Homo sapiens Testicular tissue protein Li 138 (A0A140VJR2)

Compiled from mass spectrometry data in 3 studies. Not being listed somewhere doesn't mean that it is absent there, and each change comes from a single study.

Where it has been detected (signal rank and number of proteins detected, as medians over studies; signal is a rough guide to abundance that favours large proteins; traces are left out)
• craniopharyngioma: rank 2500 of 5300 (1 study)
• T2 cells: rank 2900 of 4700 (1 study)

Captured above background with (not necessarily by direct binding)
• TLR7 probe vs IgG control [streptavidin pull-downs of cell-surface proximity-labelled human MEL562 melanoma cells]: 11-fold (n=3)